Znf335, Zinc finger protein 335 in Mus musculus

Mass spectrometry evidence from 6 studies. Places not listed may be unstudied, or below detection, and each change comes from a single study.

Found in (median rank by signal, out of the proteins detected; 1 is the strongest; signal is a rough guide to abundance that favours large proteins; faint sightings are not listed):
- glomeruli [no. 3600 of 9700 (1 study)]
- naive CD4+ T cells [no. 2900 of 4500 (1 study)]
- bone marrow inflammatory monocytes [no. 4100 of 6700 (1 study)]
- hepatoma cells [no. 5300 of 8600 (1 study)]

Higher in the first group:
- CD11b-positive microglia isolated from cerebrum of mice | APP NL-G-F knock-in vs wild type, 12 months old | 2.4x (n=3)

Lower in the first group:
- CD19+ B cells sorted from lymph nodes of adult C57BL/6 mice | LPS and IL-4 (24 h) vs naive | 1.6x (n=3)
- B cells purified from lymph nodes of adult C57BL/6 mice | anti-CD40 (40 h) vs naive | quantified only in naive (n=3)
- B cells purified from lymph nodes of adult C57BL/6 mice | anti-IgM (40 h) vs naive | quantified only in naive (n=3)
- B cells purified from lymph nodes of adult C57BL/6 mice | anti-IgM + anti-CD40 (40 h) vs naive | quantified only in naive (n=3)